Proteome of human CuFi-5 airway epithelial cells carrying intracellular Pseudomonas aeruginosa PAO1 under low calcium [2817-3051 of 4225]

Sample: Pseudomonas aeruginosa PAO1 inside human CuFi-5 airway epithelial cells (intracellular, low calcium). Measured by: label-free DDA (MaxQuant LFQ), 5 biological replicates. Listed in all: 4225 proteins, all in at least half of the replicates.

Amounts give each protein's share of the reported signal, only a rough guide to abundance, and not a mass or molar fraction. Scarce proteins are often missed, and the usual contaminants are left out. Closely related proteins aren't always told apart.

2817. SLC39A14 – Metal cation symporter ZIP14 [Q15043] from Homo sapiens; 38 ppm
2818. RBM28 – RNA-binding protein 28 [Q9NW13] from Homo sapiens; 38 ppm
2819. COPS6 – COP9 signalosome complex subunit 6 [Q7L5N1] from Homo sapiens; 38 ppm
2820. GALE – UDP-glucose 4-epimerase [Q14376] from Homo sapiens; 38 ppm
2821. PA1206 – DUF1857 family protein [Q9I4D2] from Pseudomonas aeruginosa; 38 ppm
2822. UFSP2 – Ufm1-specific protease 2 [Q9NUQ7] from Homo sapiens; 38 ppm
2823. PA4390 – Peptide chain release factor RF-3 [Q9HW14] from Pseudomonas aeruginosa; 38 ppm
2824. CDK11B/CDK11A – Cyclin-dependent kinase 11B [P21127] from Homo sapiens; 38 ppm
2825. NQO1 – NAD(P)H dehydrogenase [quinone] 1 [P15559] from Homo sapiens; 38 ppm
2826. GFPT1 – Glutamine--fructose-6-phosphate aminotransferase [isomerizing] 1 [Q06210] from Homo sapiens; 38 ppm
2827. PA0834 – Phospholipid/glycerol acyltransferase domain-containing protein [Q9I5A6] from Pseudomonas aeruginosa; 38 ppm
2828. RHEB – GTP-binding protein Rheb [Q15382] from Homo sapiens; 38 ppm
2829. WARS1 – Tryptophan--tRNA ligase, cytoplasmic [P23381] from Homo sapiens; 38 ppm
2830. MRPS5 – Small ribosomal subunit protein uS5m [P82675] from Homo sapiens; 38 ppm
2831. ftsX – Cell division protein FtsX [Q9I6B9] from Pseudomonas aeruginosa; 38 ppm
2832. PA4445 – GTP cyclohydrolase 1 type 2 homolog [Q9HVX2] from Pseudomonas aeruginosa; 38 ppm
2833. LAS1L – Ribosomal biogenesis protein LAS1L [Q9Y4W2] from Homo sapiens; 38 ppm
2834. FLOT2 – Flotillin-2 [Q14254] from Homo sapiens; 38 ppm
2835. PA5291 – Probable choline transporter [Q9HTR3] from Pseudomonas aeruginosa; 38 ppm
2836. ssuD – Alkanesulfonate monooxygenase [Q9HYG2] from Pseudomonas aeruginosa; 38 ppm
2837. RETSAT – All-trans-retinol 13,14-reductase [Q6NUM9] from Homo sapiens; 38 ppm
2838. PA3793 – DUF5629 domain-containing protein [Q9HXK4] from Pseudomonas aeruginosa; 38 ppm
2839. PA3567 – Zinc-type alcohol dehydrogenase-like protein [Q9HY50] from Pseudomonas aeruginosa; 38 ppm
2840. waaC – Lipopolysaccharide heptosyltransferase 1 [Q9HUF5] from Pseudomonas aeruginosa; 38 ppm
2841. ERGIC2 – Endoplasmic reticulum-Golgi intermediate compartment protein 2 [Q96RQ1] from Homo sapiens; 38 ppm
2842. NDUFAF3 – NADH dehydrogenase [ubiquinone] 1 alpha subcomplex assembly factor 3 [Q9BU61] from Homo sapiens; 38 ppm
2843. SLC30A7 – Zinc transporter 7 [Q8NEW0] from Homo sapiens; 38 ppm
2844. TMED1 – Transmembrane emp24 domain-containing protein 1 [Q13445] from Homo sapiens; 38 ppm
2845. COPS2 – COP9 signalosome complex subunit 2 [P61201] from Homo sapiens; 38 ppm
2846. phoU – Phosphate-specific transport system accessory protein PhoU homolog [Q51547] from Pseudomonas aeruginosa; 38 ppm
2847. YIF1B – Protein YIF1B [Q5BJH7] from Homo sapiens; 38 ppm
2848. UBE2M – NEDD8-conjugating enzyme Ubc12 [P61081] from Homo sapiens; 37 ppm
2849. MRPS10 – Small ribosomal subunit protein uS10m [P82664] from Homo sapiens; 37 ppm
2850. MRPL17 – Large ribosomal subunit protein bL17m [Q9NRX2] from Homo sapiens; 37 ppm
2851. qor – Quinone oxidoreductase [P43903] from Pseudomonas aeruginosa; 37 ppm
2852. MRPL39 – Large ribosomal subunit protein mL39 [Q9NYK5] from Homo sapiens; 37 ppm
2853. SARS2 – Serine--tRNA ligase, mitochondrial [Q9NP81] from Homo sapiens; 37 ppm
2854. tesB – Acyl-CoA thioesterase 2 [Q9HX74] from Pseudomonas aeruginosa; 37 ppm
2855. RHOT2 – Mitochondrial Rho GTPase 2 [Q8IXI1] from Homo sapiens; 37 ppm
2856. PA3766 – Probable aromatic amino acid transporter [Q9HXM9] from Pseudomonas aeruginosa; 37 ppm
2857. ALG1 – Chitobiosyldiphosphodolichol beta-mannosyltransferase [Q9BT22] from Homo sapiens; 37 ppm
2858. pxpA2 – 5-oxoprolinase subunit A 2 [Q9I203] from Pseudomonas aeruginosa; 37 ppm
2859. UQCC1 – Ubiquinol-cytochrome c reductase complex assembly factor 1 [Q9NVA1] from Homo sapiens; 37 ppm
2860. tonB3 – TonB3 [Q9I698] from Pseudomonas aeruginosa; 37 ppm
2861. PA4991 – Probable FAD-dependent oxidoreductase PA4991 [Q9HUH4] from Pseudomonas aeruginosa; 37 ppm
2862. LAMTOR5 – Ragulator complex protein LAMTOR5 [O43504] from Homo sapiens; 37 ppm
2863. ADK – Adenosine kinase [P55263] from Homo sapiens; 37 ppm
2864. SDHD – Succinate dehydrogenase [ubiquinone] cytochrome b small subunit, mitochondrial [O14521] from Homo sapiens; 37 ppm
2865. moeA2 – Molybdopterin molybdenumtransferase [Q9HZH8] from Pseudomonas aeruginosa; 37 ppm
2866. MRPL21 – Large ribosomal subunit protein bL21m [Q7Z2W9] from Homo sapiens; 37 ppm
2867. GOLIM4 – Golgi integral membrane protein 4 [O00461] from Homo sapiens; 37 ppm
2868. STRAP – Serine-threonine kinase receptor-associated protein [Q9Y3F4] from Homo sapiens; 37 ppm
2869. PA3047 – Probable D-alanyl-D-alanine carboxypeptidase [Q9HZG1] from Pseudomonas aeruginosa; 37 ppm
2870. MCM6 – DNA replication licensing factor MCM6 [Q14566] from Homo sapiens; 37 ppm
2871. truA – tRNA pseudouridine synthase A [O87016] from Pseudomonas aeruginosa; 37 ppm
2872. RPS6KA4 – Ribosomal protein S6 kinase alpha-4 [O75676] from Homo sapiens; 37 ppm
2873. GALNT7 – N-acetylgalactosaminyltransferase 7 [Q86SF2] from Homo sapiens; 37 ppm
2874. PDS5B – Sister chromatid cohesion protein PDS5 homolog B [Q9NTI5] from Homo sapiens; 37 ppm
2875. SPTLC2 – Serine palmitoyltransferase 2 [O15270] from Homo sapiens; 37 ppm
2876. folA – Dihydrofolate reductase [Q9I6E3] from Pseudomonas aeruginosa; 37 ppm
2877. queC – 7-cyano-7-deazaguanine synthase [Q9I4Z2] from Pseudomonas aeruginosa; 37 ppm
2878. PA3170 – Amidohydrolase-related domain-containing protein [Q9HZ64] from Pseudomonas aeruginosa; 37 ppm
2879. cysG – Siroheme synthase [Q9I0M7] from Pseudomonas aeruginosa; 37 ppm
2880. PA1913 – Uncharacterized protein [Q9I2J1] from Pseudomonas aeruginosa; 37 ppm
2881. COL7A1 – Collagen alpha-1(VII) chain [Q02388] from Homo sapiens; 37 ppm
2882. PA3728 – AAA family ATPase [Q9HXR4] from Pseudomonas aeruginosa; 37 ppm
2883. CPSF7 – Cleavage and polyadenylation specificity factor subunit 7 [Q8N684] from Homo sapiens; 37 ppm
2884. aroE – Shikimate dehydrogenase (NADP(+)) [P43904] from Pseudomonas aeruginosa; 37 ppm
2885. SLC30A1 – Proton-coupled zinc antiporter SLC30A1 [Q9Y6M5] from Homo sapiens; 37 ppm
2886. CCAR1 – Cell division cycle and apoptosis regulator protein 1 [Q8IX12] from Homo sapiens; 37 ppm
2887. RAI14 – Ankycorbin [Q9P0K7] from Homo sapiens; 37 ppm
2888. SMARCC1 – SWI/SNF complex subunit SMARCC1 [Q92922] from Homo sapiens; 36 ppm
2889. APP – Amyloid-beta precursor protein [P05067] from Homo sapiens; 36 ppm
2890. mrcB – Penicillin-binding protein 1B [G3XD31] from Pseudomonas aeruginosa; 36 ppm
2891. nmoA – Nitronate monooxygenase [Q9HWH9] from Pseudomonas aeruginosa; 36 ppm
2892. PA4853 – Putative Fis-like DNA-binding protein [Q9HUW0] from Pseudomonas aeruginosa; 36 ppm
2893. PA2986 – Lipoprotein-releasing ABC transporter permease subunit [Q9HZL8] from Pseudomonas aeruginosa; 36 ppm
2894. PA0915 – DUF1456 family protein [Q9I542] from Pseudomonas aeruginosa; 36 ppm
2895. cheR1 – Chemotaxis protein methyltransferase 1 [O87131] from Pseudomonas aeruginosa; 36 ppm
2896. MRPS21 – Small ribosomal subunit protein bS21m [P82921] from Homo sapiens; 36 ppm
2897. cds1 – L-cysteine desulfhydrase Cds1 [Q9I4R3] from Pseudomonas aeruginosa; 36 ppm
2898. PIGS – GPI-anchor transamidase component PIGS [Q96S52] from Homo sapiens; 36 ppm
2899. LEMD2 – LEM domain-containing protein 2 [Q8NC56] from Homo sapiens; 36 ppm
2900. PA0335 – Histidinol-phosphatase [Q9I6F6] from Pseudomonas aeruginosa; 36 ppm
2901. PA2581 – Lipoprotein [Q9I0Q5] from Pseudomonas aeruginosa; 36 ppm
2902. PA5519 – HotDog ACOT-type domain-containing protein [Q9HT54] from Pseudomonas aeruginosa; 36 ppm
2903. PA1857 – DUF808 domain-containing protein [Q9I2N8] from Pseudomonas aeruginosa; 36 ppm
2904. cbpA – cAMP-binding protein A [Q9HV93] from Pseudomonas aeruginosa; 36 ppm
2905. NAPA – Alpha-soluble NSF attachment protein [P54920] from Homo sapiens; 36 ppm
2906. PA1526 – Probable transcriptional regulator [Q9I3I7] from Pseudomonas aeruginosa; 36 ppm
2907. exoT – Exoenzyme T [Q9I788] from Pseudomonas aeruginosa; 36 ppm
2908. RRP15 – RRP15-like protein [Q9Y3B9] from Homo sapiens; 36 ppm
2909. PTDSS1 – Phosphatidylserine synthase 1 [P48651] from Homo sapiens; 36 ppm
2910. DHRS1 – Dehydrogenase/reductase SDR family member 1 [Q96LJ7] from Homo sapiens; 36 ppm
2911. PALLD – Palladin [Q8WX93] from Homo sapiens; 36 ppm
2912. PA2812 – Probable ATP-binding component of ABC transporter [Q9I031] from Pseudomonas aeruginosa; 36 ppm
2913. SMC4 – Structural maintenance of chromosomes protein 4 [Q9NTJ3] from Homo sapiens; 36 ppm
2914. GRHPR – Glyoxylate reductase/hydroxypyruvate reductase [Q9UBQ7] from Homo sapiens; 36 ppm
2915. GPAA1 – GPI-anchor transamidase component GPAA1 [O43292] from Homo sapiens; 36 ppm
2916. pvdQ – Acyl-homoserine lactone acylase PvdQ [Q9I194] from Pseudomonas aeruginosa; 36 ppm
2917. PA2666 – 6-carboxy-5,6,7,8-tetrahydropterin synthase [Q9I0H2] from Pseudomonas aeruginosa; 36 ppm
2918. RALB – Ras-related protein Ral-B [P11234] from Homo sapiens; 36 ppm
2919. PIGT – GPI-anchor transamidase component PIGT [Q969N2] from Homo sapiens; 36 ppm
2920. fdhE – Protein FdhE homolog [Q9HV00] from Pseudomonas aeruginosa; 36 ppm
2921. PA1608 – Probable chemotaxis transducer [Q9I3B3] from Pseudomonas aeruginosa; 36 ppm
2922. DAZAP1 – DAZ-associated protein 1 [Q96EP5] from Homo sapiens; 36 ppm
2923. nudC – NAD-capped RNA hydrolase NudC [O86062] from Pseudomonas aeruginosa; 36 ppm
2924. FAM120A – Constitutive coactivator of PPAR-gamma-like protein 1 [Q9NZB2] from Homo sapiens; 36 ppm
2925. TMEM126A – Transmembrane protein 126A [Q9H061] from Homo sapiens; 36 ppm
2926. COPS5 – COP9 signalosome complex subunit 5 [Q92905] from Homo sapiens; 36 ppm
2927. HSD17B7 – 3-keto-steroid reductase/17-beta-hydroxysteroid dehydrogenase 7 [P56937] from Homo sapiens; 35 ppm
2928. PA4633 – Probable chemotaxis transducer [Q9HVF8] from Pseudomonas aeruginosa; 35 ppm
2929. RPS4Y1 – Small ribosomal subunit protein eS4, Y isoform 1 [P22090] from Homo sapiens; 35 ppm
2930. PA4015 – MaoC-like domain-containing protein [Q9HX12] from Pseudomonas aeruginosa; 35 ppm
2931. uppS – Ditrans,polycis-undecaprenyl-diphosphate synthase ((2E,6E)-farnesyl-diphosphate specific) [Q9HXY2] from Pseudomonas aeruginosa; 35 ppm
2932. MARS1 – Methionine--tRNA ligase, cytoplasmic [P56192] from Homo sapiens; 35 ppm
2933. RCL1 – RNA 3'-terminal phosphate cyclase-like protein [Q9Y2P8] from Homo sapiens; 35 ppm
2934. SLC4A7 – Anion exchange protein [E9PFN4] from Homo sapiens; 35 ppm
2935. phoP – Two-component response regulator PhoP [Q9I4F9] from Pseudomonas aeruginosa; 35 ppm
2936. trmA – tRNA/tmRNA (uracil-C(5))-methyltransferase [Q9HV78] from Pseudomonas aeruginosa; 35 ppm
2937. astE – Succinylglutamate desuccinylase [O50177] from Pseudomonas aeruginosa; 35 ppm
2938. thiE – Thiamine-phosphate synthase [Q9HX40] from Pseudomonas aeruginosa; 35 ppm
2939. holA – DNA polymerase III subunit delta [Q9HX31] from Pseudomonas aeruginosa; 35 ppm
2940. CDH2 – Cadherin-2 [P19022] from Homo sapiens; 35 ppm
2941. DDX54 – ATP-dependent RNA helicase DDX54 [Q8TDD1] from Homo sapiens; 35 ppm
2942. hflD – High frequency lysogenization protein HflD homolog [Q9I0L1] from Pseudomonas aeruginosa; 35 ppm
2943. ATAD3B – ATPase family AAA domain-containing protein 3B [Q5T9A4] from Homo sapiens; 35 ppm
2944. MRPL53 – Large ribosomal subunit protein mL53 [Q96EL3] from Homo sapiens; 35 ppm
2945. kynU – Kynureninase [Q9I235] from Pseudomonas aeruginosa; 35 ppm
2946. RAB34 – Ras-related protein Rab-34 [Q9BZG1] from Homo sapiens; 35 ppm
2947. metE – 5-methyltetrahydropteroyltriglutamate--homocysteine methyltransferase [P57703] from Pseudomonas aeruginosa; 35 ppm
2948. PA3623 – Lipoprotein NlpD/LppB homolog [P45682] from Pseudomonas aeruginosa; 35 ppm
2949. SARNP – SAP domain-containing ribonucleoprotein [P82979] from Homo sapiens; 35 ppm
2950. tusD – Sulfurtransferase TusD homolog [Q9I0N3] from Pseudomonas aeruginosa; 35 ppm
2951. TNPO2 – Transportin-2 [O14787] from Homo sapiens; 35 ppm
2952. NUP88 – Nuclear pore complex protein Nup88 [Q99567] from Homo sapiens; 35 ppm
2953. PA4135 – Probable transcriptional regulator [Q9HWP6] from Pseudomonas aeruginosa; 35 ppm
2954. CNPY3 – Protein canopy homolog 3 [Q9BT09] from Homo sapiens; 35 ppm
2955. MPZL1 – Myelin protein zero-like protein 1 [O95297] from Homo sapiens; 35 ppm
2956. USP39 – Ubiquitin carboxyl-terminal hydrolase 39 [Q53GS9] from Homo sapiens; 35 ppm
2957. GALNT3 – Polypeptide N-acetylgalactosaminyltransferase 3 [Q14435] from Homo sapiens; 35 ppm
2958. orn – Oligoribonuclease [P57665] from Pseudomonas aeruginosa; 35 ppm
2959. PKP1 – Plakophilin-1 [Q13835] from Homo sapiens; 35 ppm
2960. CALD1 – Caldesmon [Q05682] from Homo sapiens; 35 ppm
2961. NADK2 – NAD kinase 2, mitochondrial [Q4G0N4] from Homo sapiens; 35 ppm
2962. tatC – Sec-independent protein translocase protein TatC [Q9HUB3] from Pseudomonas aeruginosa; 35 ppm
2963. EIF3F – Eukaryotic translation initiation factor 3 subunit F [O00303] from Homo sapiens; 35 ppm
2964. TIMMDC1 – Complex I assembly factor TIMMDC1, mitochondrial [Q9NPL8] from Homo sapiens; 35 ppm
2965. PA1494 – Mucoidy inhibitor MuiA [Q9I3L8] from Pseudomonas aeruginosa; 35 ppm
2966. TIAL1 – Nucleolysin TIAR [Q01085] from Homo sapiens; 35 ppm
2967. RPP30 – Ribonuclease P protein subunit p30 [P78346] from Homo sapiens; 35 ppm
2968. EXOSC2 – Exosome complex component RRP4 [Q13868] from Homo sapiens; 35 ppm
2969. cysT – Sulfate transport system permease protein CysT [Q9I6K8] from Pseudomonas aeruginosa; 35 ppm
2970. ASAH1 – Acid ceramidase [Q13510] from Homo sapiens; 35 ppm
2971. TKFC – Triokinase/FMN cyclase [Q3LXA3] from Homo sapiens; 35 ppm
2972. TRIM25 – E3 ubiquitin/ISG15 ligase TRIM25 [Q14258] from Homo sapiens; 35 ppm
2973. AKR7A2 – Aflatoxin B1 aldehyde reductase member 2 [O43488] from Homo sapiens; 35 ppm
2974. POLR2C – DNA-directed RNA polymerase II subunit RPB3 [P19387] from Homo sapiens; 35 ppm
2975. PA0953 – Probable thioredoxin [Q9I505] from Pseudomonas aeruginosa; 35 ppm
2976. EXOSC3 – Exosome complex component RRP40 [Q9NQT5] from Homo sapiens; 35 ppm
2977. UBXN4 – UBX domain-containing protein 4 [Q92575] from Homo sapiens; 34 ppm
2978. nqrD – Na(+)-translocating NADH-quinone reductase subunit D [Q9HZK9] from Pseudomonas aeruginosa; 34 ppm
2979. SIL1 – Nucleotide exchange factor SIL1 [Q9H173] from Homo sapiens; 34 ppm
2980. MRPL46 – Large ribosomal subunit protein mL46 [Q9H2W6] from Homo sapiens; 34 ppm
2981. selA – L-seryl-tRNA(Sec) selenium transferase [Q9HV01] from Pseudomonas aeruginosa; 34 ppm
2982. FKBP3 – Peptidyl-prolyl cis-trans isomerase FKBP3 [Q00688] from Homo sapiens; 34 ppm
2983. SOAT1 – Sterol O-acyltransferase 1 [P35610] from Homo sapiens; 34 ppm
2984. SCAMP2 – Secretory carrier-associated membrane protein 2 [O15127] from Homo sapiens; 34 ppm
2985. HSPA13 – Heat shock 70 kDa protein 13 [P48723] from Homo sapiens; 34 ppm
2986. LMF2 – Lipase maturation factor 2 [Q9BU23] from Homo sapiens; 34 ppm
2987. BAG2 – BAG family molecular chaperone regulator 2 [O95816] from Homo sapiens; 34 ppm
2988. SDC4 – Syndecan-4 [P31431] from Homo sapiens; 34 ppm
2989. PA2331 – Carboxymuconolactone decarboxylase-like domain-containing protein [Q9I1E7] from Pseudomonas aeruginosa; 34 ppm
2990. DUT – Deoxyuridine 5'-triphosphate nucleotidohydrolase, mitochondrial [P33316] from Homo sapiens; 34 ppm
2991. recQ – DNA helicase RecQ [Q9HYQ1] from Pseudomonas aeruginosa; 34 ppm
2992. SRSF5 – Serine/arginine-rich splicing factor 5 [Q13243] from Homo sapiens; 34 ppm
2993. SRP68 – Signal recognition particle subunit SRP68 [Q9UHB9] from Homo sapiens; 34 ppm
2994. trpD – Anthranilate phosphoribosyltransferase [P20574] from Pseudomonas aeruginosa; 34 ppm
2995. OXA1L – Mitochondrial inner membrane protein OXA1L [Q15070] from Homo sapiens; 34 ppm
2996. MSH6 – DNA mismatch repair protein Msh6 [P52701] from Homo sapiens; 34 ppm
2997. COL1A1 – Collagen alpha-1(I) chain [P02452] from Homo sapiens; 34 ppm
2998. KPNA6/KPNA5 – Importin subunit alpha-7 [O60684] from Homo sapiens; 34 ppm
2999. MGAT1 – Alpha-1,3-mannosyl-glycoprotein 2-beta-N-acetylglucosaminyltransferase [P26572] from Homo sapiens; 34 ppm
3000. PA0329 – UPF0339 protein PA0329 [Q9I6G2] from Pseudomonas aeruginosa; 34 ppm
3001. NUP37 – Nucleoporin Nup37 [Q8NFH4] from Homo sapiens; 34 ppm
3002. MRPL13 – Large ribosomal subunit protein uL13m [Q9BYD1] from Homo sapiens; 34 ppm
3003. TARS2 – Threonine--tRNA ligase, mitochondrial [Q9BW92] from Homo sapiens; 34 ppm
3004. DNTTIP2 – Deoxynucleotidyltransferase terminal-interacting protein 2 [Q5QJE6] from Homo sapiens; 34 ppm
3005. CADM3 – Cell adhesion molecule 3 [Q8N126] from Homo sapiens; 34 ppm
3006. PA5028 – AAA domain-containing protein [Q9HUE1] from Pseudomonas aeruginosa; 34 ppm
3007. PA0071 – Sulfatase-modifying factor enzyme-like domain-containing protein [Q9I761] from Pseudomonas aeruginosa; 34 ppm
3008. SNAP23 – Synaptosomal-associated protein 23 [O00161] from Homo sapiens; 34 ppm
3009. ACACA – Acetyl-CoA carboxylase 1 [Q13085] from Homo sapiens; 34 ppm
3010. PYCR3 – Pyrroline-5-carboxylate reductase 3 [Q53H96] from Homo sapiens; 34 ppm
3011. SCO1 – Protein SCO1 homolog, mitochondrial [O75880] from Homo sapiens; 34 ppm
3012. PSMA2 – Proteasome subunit alpha type-2 [P25787] from Homo sapiens; 34 ppm
3013. TNPO3 – Transportin-3 [Q9Y5L0] from Homo sapiens; 34 ppm
3014. PA3819 – Glycine zipper 2TM domain-containing protein [Q9HXI3] from Pseudomonas aeruginosa; 34 ppm
3015. FST – Follistatin [P19883] from Homo sapiens; 34 ppm
3016. MPST – 3-mercaptopyruvate sulfurtransferase [P25325] from Homo sapiens; 34 ppm
3017. dsdA – Probable D-serine dehydratase [Q9HYN9] from Pseudomonas aeruginosa; 34 ppm
3018. POLR2B – DNA-directed RNA polymerase II subunit RPB2 [P30876] from Homo sapiens; 34 ppm
3019. MAPRE1 – Microtubule-associated protein RP/EB family member 1 [Q15691] from Homo sapiens; 34 ppm
3020. ubiJ – Ubiquinone biosynthesis accessory factor UbiJ [Q9HUB9] from Pseudomonas aeruginosa; 34 ppm
3021. ARFGAP1 – ADP-ribosylation factor GTPase-activating protein 1 [Q8N6T3] from Homo sapiens; 34 ppm
3022. NUP85 – Nuclear pore complex protein Nup85 [Q9BW27] from Homo sapiens; 34 ppm
3023. mcpK – Methyl-accepting chemotaxis protein McpK [Q9HUB1] from Pseudomonas aeruginosa; 34 ppm
3024. TLR2 – Toll-like receptor 2 [O60603] from Homo sapiens; 34 ppm
3025. hexR – HTH-type transcriptional regulator HexR [O68281] from Pseudomonas aeruginosa; 34 ppm
3026. AP2M1 – AP-2 complex subunit mu [Q96CW1] from Homo sapiens; 34 ppm
3027. PA0469 – PPM-type phosphatase domain-containing protein [Q9I649] from Pseudomonas aeruginosa; 34 ppm
3028. GPS1 – COP9 signalosome complex subunit 1 [Q13098] from Homo sapiens; 34 ppm
3029. TMTC3 – Protein O-mannosyl-transferase TMTC3 [Q6ZXV5] from Homo sapiens; 34 ppm
3030. MDN1 – Midasin [Q9NU22] from Homo sapiens; 33 ppm
3031. TCIRG1 – V-type proton ATPase 116 kDa subunit a 3 [Q13488] from Homo sapiens; 33 ppm
3032. PA1769 – Putative phosphoenolpyruvate synthase regulatory protein [Q9I2X0] from Pseudomonas aeruginosa; 33 ppm
3033. PA0838 – Glutathione peroxidase [Q9I5A2] from Pseudomonas aeruginosa; 33 ppm
3034. CDK1 – Cyclin-dependent kinase 1 [P06493] from Homo sapiens; 33 ppm
3035. VPS29 – Vacuolar protein sorting-associated protein 29 [Q9UBQ0] from Homo sapiens; 33 ppm
3036. PA4079 – Probable dehydrogenase [Q9HWU9] from Pseudomonas aeruginosa; 33 ppm
3037. PA3356 – GS catalytic domain-containing protein [Q9HYP0] from Pseudomonas aeruginosa; 33 ppm
3038. dbpA – RNA helicase DbpA [Q9I663] from Pseudomonas aeruginosa; 33 ppm
3039. PI4K2A – Phosphatidylinositol 4-kinase type 2-alpha [Q9BTU6] from Homo sapiens; 33 ppm
3040. kefB – Glutathione-regulated potassium-efflux system protein KefB [Q9I4D1] from Pseudomonas aeruginosa; 33 ppm
3041. HARS2 – Histidine--tRNA ligase, mitochondrial [P49590] from Homo sapiens; 33 ppm
3042. ANXA4 – Annexin A4 [P09525] from Homo sapiens; 33 ppm
3043. PPIH – Peptidyl-prolyl cis-trans isomerase H [O43447] from Homo sapiens; 33 ppm
3044. SAE1 – SUMO-activating enzyme subunit 1 [Q9UBE0] from Homo sapiens; 33 ppm
3045. MT-ND1 – NADH-ubiquinone oxidoreductase chain 1 [P03886] from Homo sapiens; 33 ppm
3046. NGDN – Neuroguidin [Q8NEJ9] from Homo sapiens; 33 ppm
3047. PA3950 – DEAD-box ATP-dependent RNA helicase RhpA [Q9HX66] from Pseudomonas aeruginosa; 33 ppm
3048. SLC25A4 – ADP/ATP translocase 1 [P12235] from Homo sapiens; 33 ppm
3049. lpxO1 – Lipopolysaccharide biosynthetic protein LpxO1 [Q9HVQ9] from Pseudomonas aeruginosa; 33 ppm
3050. PA0389 – Methionine biosynthesis protein MetW [Q9I6A6] from Pseudomonas aeruginosa; 33 ppm
3051. GLRX5 – Glutaredoxin-related protein 5, mitochondrial [Q86SX6] from Homo sapiens; 33 ppm